Rmet_2452, Ferredoxin--NADP reductase 2 in Cupriavidus metallidurans [Q1LKJ7]

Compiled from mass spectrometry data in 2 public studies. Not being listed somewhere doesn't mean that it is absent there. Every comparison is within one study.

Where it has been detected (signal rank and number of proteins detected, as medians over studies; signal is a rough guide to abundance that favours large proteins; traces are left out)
* cultured cells  #270 of 1900 (2 studies, 24 to 510)

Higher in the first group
* copper ions (2 days) vs untreated — Cupriavidus metallidurans CH34 cells in mineral water — 4.9-fold (n=3)
* copper ions (3 days) vs untreated — Cupriavidus metallidurans CH34 cells in mineral water — 3.2-fold (n=3)
* copper ions (4 days) vs untreated — Cupriavidus metallidurans CH34 cells in mineral water — 4.2-fold (n=3)